# EEF1G – Elongation factor 1-gamma in Felis catus

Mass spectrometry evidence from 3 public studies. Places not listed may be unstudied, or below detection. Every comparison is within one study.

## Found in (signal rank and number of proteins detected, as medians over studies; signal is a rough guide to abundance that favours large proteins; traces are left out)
oocytes — #96 of 3200 (1 study)
skeletal muscle — #480 of 2100 (1 study)
connective tissue — #610 of 1800 (1 study)
blood serum — #730 of 1600 (1 study)